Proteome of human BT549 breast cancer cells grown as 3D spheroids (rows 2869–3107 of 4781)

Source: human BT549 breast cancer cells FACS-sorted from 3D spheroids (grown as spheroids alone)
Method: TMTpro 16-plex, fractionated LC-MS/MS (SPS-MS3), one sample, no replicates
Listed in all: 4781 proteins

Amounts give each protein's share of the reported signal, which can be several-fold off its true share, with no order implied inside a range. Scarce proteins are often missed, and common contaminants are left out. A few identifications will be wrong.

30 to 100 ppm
gene	protein
ABT1	Activator of basal transcription 1
ACBD6	Acyl-CoA-binding domain-containing protein 6
ALAD	Delta-aminolevulinic acid dehydratase
ANKRD13A	Ankyrin repeat domain-containing protein 13A
ANKRD50	Ankyrin repeat domain-containing protein 50
APIP	Methylthioribulose-1-phosphate dehydratase
ARHGAP12	Rho GTPase-activating protein 12
ARHGEF11	Rho guanine nucleotide exchange factor 11
ASCC1	Activating signal cointegrator 1 complex subunit 1
ASPSCR1	Tether containing UBX domain for GLUT4
ATG16L1	Autophagy-related protein 16-1
ATL3	Atlastin-3
AURKB	Aurora kinase B
B4GALT1	Beta-1,4-galactosyltransferase 1
BCAP31	B-cell receptor-associated protein 31
BCL7C	B-cell CLL/lymphoma 7 protein family member C
BMP2K	BMP-2-inducible protein kinase
BRCC3	Lys-63-specific deubiquitinase BRCC36
C9orf78	Splicing factor C9orf78
CACTIN	Splicing factor Cactin
CANT1	Soluble calcium-activated nucleotidase 1
CAV1	Caveolin-1
CCDC12	Coiled-coil domain-containing protein 12
CCNDBP1	Cyclin-D1-binding protein 1
CDC42BPA	Serine/threonine-protein kinase MRCK alpha
CDC42EP4	Cdc42 effector protein 4
CDK6	Cyclin-dependent kinase 6
CEBPZ	CCAAT/enhancer-binding protein zeta
CGGBP1	CGG triplet repeat-binding protein 1
CHKA	Choline kinase alpha
CHTF8	Chromosome transmission fidelity protein 8 homolog
CHUK	Inhibitor of nuclear factor kappa-B kinase subunit alpha
COBLL1	Cordon-bleu protein-like 1
COG1	Conserved oligomeric Golgi complex subunit 1
COG3	Conserved oligomeric Golgi complex subunit 3
COG5	Conserved oligomeric Golgi complex subunit 5
COG7	Conserved oligomeric Golgi complex subunit 7
COIL	Coilin
COL6A2	Collagen alpha-2(VI) chain
COMMD2	COMM domain-containing protein 2
COPS7A	COP9 signalosome complex subunit 7a
COPS8	COP9 signalosome complex subunit 8
CRTC2	CREB-regulated transcription coactivator 2
CUEDC1	CUE domain-containing protein 1
DCUN1D5	DCN1-like protein 5
DDT	D-dopachrome decarboxylase
DECR2	Peroxisomal 2,4-dienoyl-CoA reductase [(3E)-enoyl-CoA-producing]
DHX38	Pre-mRNA-splicing factor ATP-dependent RNA helicase PRP16
DNAAF10	Dynein axonemal assembly factor 10
DPP7	Dipeptidyl peptidase 2
DTNBP1	Dysbindin
DUSP23	Dual specificity protein phosphatase 23
EDC3	Enhancer of mRNA-decapping protein 3
EEF1AKMT4	EEF1A lysine methyltransferase 4
EIF1AD	Probable RNA-binding protein EIF1AD
EIF2AK4	eIF-2-alpha kinase GCN2
ELP5	Elongator complex protein 5
ENPP1	Ectonucleotide pyrophosphatase/phosphodiesterase family member 1
ERLIN2	Erlin-2
EXOC2	Exocyst complex component 2
EXOC8	Exocyst complex component 8
FHIP2A	FHF complex subunit HOOK interacting protein 2A
FLOT2	Flotillin-2
FUT8	Alpha-(1,6)-fucosyltransferase
GALC	Galactocerebrosidase
GALNT7	N-acetylgalactosaminyltransferase 7
GAN	Gigaxonin
GATB	Glutamyl-tRNA(Gln) amidotransferase subunit B, mitochondrial
GGA1	ADP-ribosylation factor-binding protein GGA1
GINS2	DNA replication complex GINS protein PSF2
GIT1	ARF GTPase-activating protein GIT1
GIT2	ARF GTPase-activating protein GIT2
GLG1	Golgi apparatus protein 1
GMPR2	GMP reductase 2
GNAI3	Guanine nucleotide-binding protein G(i) subunit alpha-3
GOLPH3L	Golgi phosphoprotein 3-like
GPR107	Protein GPR107
GPS1	COP9 signalosome complex subunit 1
GSTM2	Glutathione S-transferase Mu 2
GTF2E1	General transcription factor IIE subunit 1
HINT2	Adenosine 5'-monophosphoramidase HINT2
HIRIP3	HIRA-interacting protein 3
HOMER3	Homer protein homolog 3
IL18	Interleukin-18
IMMT	MICOS complex subunit MIC60
IPO11	Importin-11
IRGQ	Immunity-related GTPase family Q protein
JPT2	Jupiter microtubule associated homolog 2
JUND	Transcription factor JunD
KIAA2013	Uncharacterized protein KIAA2013
KIF15	Kinesin-like protein KIF15
KIF1C	Kinesin-like protein KIF1C
KIF20A	Kinesin-like protein KIF20A
KIF2A	Kinesin-like protein KIF2A
LACTB	Serine beta-lactamase-like protein LACTB, mitochondrial
LAMTOR2	Ragulator complex protein LAMTOR2
LAMTOR3	Ragulator complex protein LAMTOR3
LBR	Delta(14)-sterol reductase LBR
LCMT1	Leucine carboxyl methyltransferase 1
LNPEP	Leucyl-cystinyl aminopeptidase
LSM14A	Protein LSM14 homolog A
LSM3	U6 snRNA-associated Sm-like protein LSm3
LUC7L3	Luc7-like protein 3
MAN2B2	Epididymis-specific alpha-mannosidase
MAP3K20	Mitogen-activated protein kinase kinase kinase 20
MAPT	Microtubule-associated protein tau
MED17	Mediator of RNA polymerase II transcription subunit 17
MED4	Mediator of RNA polymerase II transcription subunit 4
MIA3	Transport and Golgi organization protein 1 homolog
MORC2	ATPase MORC2
MPG	DNA-3-methyladenine glycosylase
MRPL14	Large ribosomal subunit protein uL14m
MRPL37	Large ribosomal subunit protein mL37
MRPL41	Large ribosomal subunit protein mL41
MRPL47	Large ribosomal subunit protein uL29m
MRPS34	Small ribosomal subunit protein mS34
MTHFS	5-formyltetrahydrofolate cyclo-ligase
NAGA	Alpha-N-acetylgalactosaminidase
NBEA	Neurobeachin
NCOA2	Nuclear receptor coactivator 2
NCOA3	Nuclear receptor coactivator 3
NDUFA2	NADH dehydrogenase [ubiquinone] 1 alpha subcomplex subunit 2
NDUFV3	NADH dehydrogenase [ubiquinone] flavoprotein 3, mitochondrial
NECAP2	Adaptin ear-binding coat-associated protein 2
NELFA	Negative elongation factor A
NFATC2IP	NFATC2-interacting protein
NHERF2	Na(+)/H(+) exchange regulatory cofactor NHE-RF2
NLE1	Notchless protein homolog 1
NLRP2	NACHT, LRR and PYD domains-containing protein 2
NPTN	Neuroplastin
NR3C1	Glucocorticoid receptor
NRP1	Neuropilin-1
NUDT1	Oxidized purine nucleoside triphosphate hydrolase
OAS2	2'-5'-oligoadenylate synthase 2
OCLN	Occludin
P3H3	Prolyl 3-hydroxylase 3
PADI2	Protein-arginine deiminase type-2
PFDN1	Prefoldin subunit 1
PFDN6	Prefoldin subunit 6
PGK2	Phosphoglycerate kinase 2
PHF10	PHD finger protein 10
PHF14	PHD finger protein 14
PHF3	PHD finger protein 3
PLEKHA5	Pleckstrin homology domain-containing family A member 5
POF1B	Protein POF1B
POGLUT1	Protein O-glucosyltransferase 1
POLD3	DNA polymerase delta subunit 3
POLDIP3	Polymerase delta-interacting protein 3
POLR1F	DNA-directed RNA polymerase I subunit RPA43
POLR1G	DNA-directed RNA polymerase I subunit RPA34
POLR3F	DNA-directed RNA polymerase III subunit RPC6
PPIL2	RING-type E3 ubiquitin-protein ligase PPIL2
PPP1R3D	Protein phosphatase 1 regulatory subunit 3D
PPP4R3B	Serine/threonine-protein phosphatase 4 regulatory subunit 3B
PSMD9	26S proteasome non-ATPase regulatory subunit 9
PSMF1	Proteasome inhibitor PI31 subunit
PSMG1	Proteasome assembly chaperone 1
PTPRK	Receptor-type tyrosine-protein phosphatase kappa
PXN	Paxillin
QTRT1	Queuine tRNA-ribosyltransferase catalytic subunit 1
QTRT2	Queuine tRNA-ribosyltransferase accessory subunit 2
RABGGTA	Geranylgeranyl transferase type-2 subunit alpha
RALA	Ras-related protein Ral-A
RALGPS2	Ras-specific guanine nucleotide-releasing factor RalGPS2
RAPGEF6	Rap guanine nucleotide exchange factor 6
RBM19	Probable RNA-binding protein 19
REEP5	Receptor expression-enhancing protein 5
RFX1	MHC class II regulatory factor RFX1
RGS10	Regulator of G-protein signaling 10
RIOX1	Ribosomal oxygenase 1
RIOX2	Ribosomal oxygenase 2
RIPK2	Receptor-interacting serine/threonine-protein kinase 2
RPLP1	Large ribosomal subunit protein P1
RPN2	Dolichyl-diphosphooligosaccharide--protein glycosyltransferase subunit 2
RPP25L	Ribonuclease P protein subunit p25-like protein
RPS27	Small ribosomal subunit protein eS27
RPS6KA5	Ribosomal protein S6 kinase alpha-5
RRAS2	Ras-related protein R-Ras2
RSL24D1	Probable ribosome biogenesis protein RLP24
RTRAF	RNA transcription, translation and transport factor protein
SAP18	Histone deacetylase complex subunit SAP18
SCYL2	SCY1-like protein 2
SDAD1	Protein SDA1 homolog
SEC22B	Vesicle-trafficking protein SEC22b
SEPTIN6	Septin-6
SH3D19	SH3 domain-containing protein 19
SHANK2	SH3 and multiple ankyrin repeat domains protein 2
SIPA1L1	Signal-induced proliferation-associated 1-like protein 1
SIRT1	NAD-dependent protein deacetylase sirtuin-1
SKIC2	Superkiller complex protein 2
SLC35B2	Adenosine 3'-phospho 5'-phosphosulfate transporter 1
SMC6	Structural maintenance of chromosomes protein 6
SNX7	Sorting nexin-7
SORBS2	Sorbin and SH3 domain-containing protein 2
SORT1	Sortilin
SQOR	Sulfide:quinone oxidoreductase, mitochondrial
SRC	Proto-oncogene tyrosine-protein kinase Src
SRCAP	Helicase SRCAP
STAM2	Signal transducing adapter molecule 2
STK39	STE20/SPS1-related proline-alanine-rich protein kinase
STRN4	Striatin-4
SURF2	Surfeit locus protein 2
SURF4	Surfeit locus protein 4
TBC1D10B	TBC1 domain family member 10B
TBCEL	Tubulin-specific chaperone cofactor E-like protein
TFCP2	Alpha-globin transcription factor CP2
THY1	Thy-1 membrane glycoprotein
TMLHE	Trimethyllysine dioxygenase, mitochondrial
TNFAIP2	Tumor necrosis factor alpha-induced protein 2
TNPO2	Transportin-2
TP53BP2	Apoptosis-stimulating of p53 protein 2
TPX2	Targeting protein for Xklp2
TRIM24	Transcription intermediary factor 1-alpha
TRMT5	tRNA (guanine(37)-N(1))-methyltransferase
TRNAU1AP	tRNA selenocysteine 1-associated protein 1
TSC22D4	TSC22 domain family protein 4
TSEN34	tRNA-splicing endonuclease subunit Sen34
TTC4	Tetratricopeptide repeat protein 4
TTI2	TELO2-interacting protein 2
UBE2D3	Ubiquitin-conjugating enzyme E2 D3
UBE2R2	Ubiquitin-conjugating enzyme E2 R2
UBE2S	Ubiquitin-conjugating enzyme E2 S
UCK2	Uridine-cytidine kinase 2
USP32	Ubiquitin carboxyl-terminal hydrolase 32
UTP20	Small subunit processome component 20 homolog
UXS1	UDP-glucuronic acid decarboxylase 1
VAMP3	Vesicle-associated membrane protein 3
VAMP7	Vesicle-associated membrane protein 7
VIPAS39	Spermatogenesis-defective protein 39 homolog
WDR33	pre-mRNA 3' end processing protein WDR33
WDR73	Integrator complex assembly factor WDR73
WDR75	WD repeat-containing protein 75
YEATS4	YEATS domain-containing protein 4
YIPF3	Protein YIPF3
ZC3H11A	Zinc finger CCCH domain-containing protein 11A
ZC3H18	Zinc finger CCCH domain-containing protein 18
ZFTRAF1	Zinc finger TRAF-type-containing protein 1
ZHX3	Zinc fingers and homeoboxes protein 3
ZNF579	Zinc finger protein 579